== Defa, Neutrophil antibiotic peptide NP-2, Rattus norvegicus ==

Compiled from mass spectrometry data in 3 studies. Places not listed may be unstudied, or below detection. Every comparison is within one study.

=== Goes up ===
• lung tissue of rats; 3 h after oleic acid vs before treatment: 12-fold (n=3)
• lung tissue of rats; 6 h after oleic acid vs before treatment: 8.1-fold (n=3)
• T10 spinal cord tissue of adult female rats; spinal cord injury vs sham-operated control: 37-fold (n=3)

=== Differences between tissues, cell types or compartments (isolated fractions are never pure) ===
• femoral bone tissue of rats; defect callus with scaffold vs contralateral bone, non-diabetic rats, 21 days: 3.5-fold lower (n=4)
• femoral bone tissue of rats; defect callus with scaffold vs contralateral bone, diabetic rats, 21 days: 2.7-fold lower (n=4)